**SUSD5 (Sushi domain-containing protein 5) in Homo sapiens**

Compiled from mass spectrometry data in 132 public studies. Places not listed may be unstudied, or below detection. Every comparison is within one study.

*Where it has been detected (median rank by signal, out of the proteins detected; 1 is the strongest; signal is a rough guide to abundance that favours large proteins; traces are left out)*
  carotid atherosclerotic plaque; no. 630 of 4400 (1 study)
  cerebrospinal fluid; no. 310 of 860 (19 studies, middle half 280 to 370)
  amniotic fluid; no. 460 of 1700 (2 studies, 430 to 480)
  urine; no. 590 of 2000 (7 studies, 180 to 1100)
  thoracic aorta; no. 1300 of 6800 (1 study)
  infrarenal aorta; no. 810 of 2300 (1 study)
  blood plasma; no. 510 of 840 (1 study)
  NP/inner annulus fibrosus; no. 600 of 990 (1 study)
  mitral valve; no. 1400 of 3000 (1 study)
  femoral artery; no. 1600 of 3600 (1 study)
  occipital artery; no. 2100 of 4200 (1 study)
  articular chondrocytes; no. 2800 of 7200 (1 study)
  NCI-H838 cells; no. 1900 of 3100 (1 study)
  endothelial colony forming cells; no. 3200 of 8300 (1 study)
  ECRF24 cells; no. 2100 of 3300 (1 study)
  aortic valve; no. 2300 of 3800 (1 study)
  giant cell tumor of bone cells; no. 3100 of 7000 (1 study)
  NCI-H2030 cells; no. 3300 of 7900 (1 study)
  SaOS-2 cells; no. 2800 of 5400 (2 studies, 2200 to 3300)
  HLE-B3 cells; no. 2700 of 4600 (1 study)
  fibroblasts; no. 3500 of 7600 (1 study)
  lung endothelial cells; no. 3800 of 8500 (1 study)
  osteosarcoma cells; no. 3800 of 7100 (1 study)
  HEK293 cells; no. 3900 of 7100 (13 studies, middle half 3400 to 4700)
  blood outgrowth endothelial cells; no. 4200 of 8300 (1 study)
  293T cells; no. 4000 of 7600 (1 study)
  QBI-293 cells; no. 3900 of 7000 (1 study)
  293T cells (Homo sapiens with Severe acute respiratory syndrome coronavirus 2); no. 4100 of 7600 (1 study)
  HEK293T cells; no. 3900 of 6600 (14 studies, middle half 2600 to 4800)
  SW1990 cells; no. 4000 of 7000 (1 study)
  iPSC-derived cardiac cells; no. 4000 of 6800 (1 study)
  brain; no. 4000 of 6300 (1 study)
  brain endothelial cells; no. 4700 of 8500 (1 study)
  LPS141 cells; no. 4200 of 6600 (1 study)
  cardiac endothelial cells; no. 4800 of 8400 (1 study)
  ARPE-19 cells; no. 4800 of 8300 (1 study)
  bone marrow mesenchymal stem cells; no. 4400 of 7100 (1 study)
  BT-549 cells; no. 4500 of 7200 (2 studies, 4100 to 5000)
  induced pluripotent stem cells; no. 4200 of 6200 (1 study)
  HAP1 cells; no. 4500 of 7100 (1 study)
  melanoma cells; no. 4700 of 7400 (1 study)
  PANC-1 cells; no. 5100 of 8600 (1 study)
  osteoblasts; no. 4600 of 7100 (1 study)
  HFFF-TERT fibroblasts (Homo sapiens with human cytomegalovirus); no. 4700 of 7300 (1 study)
  HUVEC; no. 4800 of 7500 (2 studies, 3800 to 5800)
  MEL202 R625G-DEG cells; no. 5000 of 7900 (1 study)
  HFFF2 cells; no. 4600 of 6700 (1 study)
  TT cells; no. 5100 of 8100 (1 study)
  kidney endothelial cells; no. 5300 of 8500 (1 study)
  BLM cells; no. 5100 of 7700 (1 study)
  liver endothelial cells; no. 5500 of 8400 (1 study)

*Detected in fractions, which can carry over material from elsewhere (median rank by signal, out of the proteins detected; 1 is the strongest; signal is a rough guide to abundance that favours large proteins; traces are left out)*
  T128 cells, cell surface; no. 94 of 2800 (1 study)
  PANC-1 cells, cell surface; no. 100 of 1400 (1 study)
  HFFF-TERT fibroblasts, cell surface; no. 140 of 1900 (2 studies, 110 to 170)
  aorta, anion exchange early peak; no. 140 of 1200 (1 study)
  HF-TERT fibroblasts, cell surface (Homo sapiens with human cytomegalovirus); no. 240 of 1700 (1 study)
  HEK293 cells, culture medium; no. 370 of 1900 (2 studies, 230 to 510)
  amniotic fluid, depleted of abundant proteins (Homo sapiens with Human cytomegalovirus); no. 280 of 960 (1 study)
  blood plasma, depleted of abundant proteins; no. 480 of 2300 (2 studies, 440 to 520)
  PANC-1 cells, culture medium; no. 450 of 2000 (2 studies, 270 to 630)
  N/TERT keratinocytes, cell surface; no. 560 of 2800 (1 study)
  MDA-MB-231 cells, culture medium; no. 860 of 3000 (1 study)
  HEK293T cells, extracellular vesicles; no. 1200 of 4200 (1 study)

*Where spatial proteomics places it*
  plasma membrane; HEK293 cells

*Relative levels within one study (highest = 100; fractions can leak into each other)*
  soft tissue cancer cell lines 100, pleura cancer cell lines 61, bone cancer cell lines 52, endometrium cancer cell lines 43, down to haematopoietic and lymphoid cancer cell lines 7
  BT-549 cells 100, HCC1569 cells 85, HCC1187 cells 31, HCC1937 cells 19, down to LCC2 cells 14
  HCC38 cells 100, MDA-MB-157 cells 93, HCC1143 cells 37, BT-20 cells 31, down to MCF7 cells 14
  HCC2157 cells 100, HCC1599 cells 24, BT-549 cells 22, HCC1937 cells 20, down to MDA-MB-231 cells 14
  CAL-33 cells 100, SK-N-AS cells 13, HEK293T cells 13
  RPE1 cells 100, U2OS cells 94, HEK293T cells 87, HCT116 cells 6
  NCI-H2030 cells 100, LPS141 cells 82, BLM cells 35, SK-MEL-147 cells 16
  fractions of aorta: anion exchange early peak 100, anion exchange late peak 8, whole extract 6

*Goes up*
  AAV5 triple transfection (72 h) vs mock transfection, in human FreeStyle 293-F (HEK293) suspension cells: 2.6× (n=3)
  replicative senescent vs proliferative cells, in human IMR90 lung fibroblasts: 2.3× (n=4)
  day 1 vs day 0 of neuronal differentiation, in H9 human embryonic stem cells differentiating into induced neurons by NGN2 induction: 2.7× (n=2)
  day 2 vs day 0 of neuronal differentiation, in H9 human embryonic stem cells differentiating into induced neurons by NGN2 induction: 4.8× (n=2)
  day 4 vs day 0 of neuronal differentiation, in H9 human embryonic stem cells differentiating into induced neurons by NGN2 induction: 2.8× (n=2)
  day 6 vs day 0 of neuronal differentiation, in H9 human embryonic stem cells differentiating into induced neurons by NGN2 induction: 2× (n=2)
  erdafitinib-resistant vs parental, in human JMSU1 bladder cancer cells: 2.3× (n=3)
  chronic BRAF-inhibitor resistant vs parental, both DMSO-treated, in human K029A melanoma cells: 1.5× (n=3)
  TGF-β1 (72 h) vs untreated, in culture medium of human kidney PDGFRβ+ mesenchymal cells: 1.5× (n=3)
  differentiation day 2 (48 h) vs proliferating myoblasts (day -1), in immortalized human KM155C25 skeletal muscle satellite cells: 1.4× (n=3)
  differentiation day 3 (72 h) vs proliferating myoblasts (day -1), in immortalized human KM155C25 skeletal muscle satellite cells: 1.6× (n=3)
  differentiation day 4 (96 h) vs proliferating myoblasts (day -1), in immortalized human KM155C25 skeletal muscle satellite cells: 1.5× (n=3)
  recipients 4 weeks after transplantation vs donors before transplantation, in urine of people in living kidney transplantation: 2× (n=23)

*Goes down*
  about 31-33 weeks vs about 20 weeks of gestation, in albumin-depleted amniotic fluid from pregnant women: 1.7× (n=7)
  about 31-33 weeks vs about 26 weeks of gestation, in albumin-depleted amniotic fluid from pregnant women: 1.5× (n=7)
  subarachnoid hemorrhage vs control, in cerebrospinal fluid from human patients: 1.9× (n=4)
  MARCHF6 knockout vs non-targeting control, in human HEK293T cells: 1.4× (n=3)
  vaccinia virus 12 h vs 18 h mock, in human HFFF-TERT fibroblasts: 1.7× (n=3)
  vaccinia virus 18 h vs 18 h mock, in human HFFF-TERT fibroblasts: 2.2× (n=3)
  vaccinia virus infection (18 h) vs mock, in human HFFF-TERT fibroblasts, cell-surface glycoprotein enrichment: 1.9× (n=2)
  HCMV lacking UL148 and UL148D vs wild-type HCMV, in cell surface of human HF-TERT fibroblasts infected with HCMV for 72 h: 1.9× (n=2)
  15 h (M/early G1) vs 0 h after release from palbociclib arrest, in human hTERT-RPE-1 cells synchronised with palbociclib: 3.3× (n=2)
  induced hepatocytes vs iPSCs, both control, in induced hepatocytes differentiated from human iPSCs in culture vs human induced pluripotent stem cells: quantified only in iPSC control (n=5)
  day 8 vs day 0 of neuronal differentiation, in H9 human embryonic stem cells differentiating into induced neurons by NGN2 induction: 1.7× (n=2)
  day 10 vs day 0 of neuronal differentiation, in H9 human embryonic stem cells differentiating into induced neurons by NGN2 induction: 2.1× (n=2)
  aneurysm tissue without thrombus vs control aorta, in infrarenal abdominal aorta tissue from human adults: 17× (n=5)
  large cell carcinoma vs adenocarcinoma, in early-stage non-small cell lung cancer tumours: 1.4× (n=22)

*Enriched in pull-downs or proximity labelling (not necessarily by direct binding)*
  mature ISG15 bait vs eDHFR bait, both with interferon-α for 24 h, in anti-FLAG Virotrap particle pull-downs from human HEK293T cells: 2.2× (n=4)
  biotinylated glycoproteins vs non-biotinylated background, TECPR2 mutant cells, in culture medium of human 293T cells: quantified only in MUT secretome (n=4)
  biotinylated glycoproteins vs non-biotinylated background, parental cells, in cell surface of human 293T cells: 1700× (n=4)
  biotinylated glycoproteins vs non-biotinylated background, TECPR2 mutant cells, in cell surface of human 293T cells: 1800× (n=4)
  with hydroxylamine vs without hydroxylamine, in acyl-biotin exchange pull-downs from human HEK293T cells: 5.7× (n=2)
  alk-16 labelling vs DMSO, both hydroxylamine eluted, in click chemistry streptavidin pull-downs (hydroxylamine eluted) from human HEK293T cells: quantified only in alk-16 (n=3)
  Ac4GalNAz-labelled pull-down vs vehicle (DMSO) pull-down, in streptavidin pull-downs of newly synthesized extracellular matrix proteins from human NCI-H358 lung carcinoma cell tumoroids: quantified only in tumoroid Ac4GalNAz (n=4)

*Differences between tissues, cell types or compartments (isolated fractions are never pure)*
  anion exchange early peak vs protein extract, in guanidine-HCl extracts of thoracic aortic aneurysm tissue from patients: 19× higher (n=3)
  anion exchange late peak vs early peak, in guanidine-HCl extracts of thoracic aortic aneurysm tissue from patients: 12× lower (n=3)
  extracellular vesicles vs input CSF, in Homo sapiens cerebrospinal fluid: 5.6× lower (n=2, technical repeats)

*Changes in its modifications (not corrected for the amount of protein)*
  S105 phosphorylation (O60279): kinase-dead DYRK1A(K188R)-SFB vs wild-type DYRK1A-SFB overexpression, in human RPE-1 retinal pigment epithelial cells: 1.9× higher (n=4)
  S240 phosphorylation (O60279): vvDD-IL2 vaccinia virus infection vs mock, in human PANC-1 pancreatic carcinoma cells: 1.4× lower (n=4)
  S241 phosphorylation (O60279): vvDD-IL2 vaccinia virus infection vs mock, in human PANC-1 pancreatic carcinoma cells: 1.3× lower (n=4)